== LOC100777628, RNA helicase in Glycine max ==

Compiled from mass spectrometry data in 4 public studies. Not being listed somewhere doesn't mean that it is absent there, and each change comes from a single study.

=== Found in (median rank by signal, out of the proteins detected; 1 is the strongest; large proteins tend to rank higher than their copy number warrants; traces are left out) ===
- leaf — #940 of 7200 (1 study)
- root — #1100 of 5500 (1 study)
- alternative protein food — #1700 of 4300 (1 study)
- radicle — #1500 of 3100 (1 study)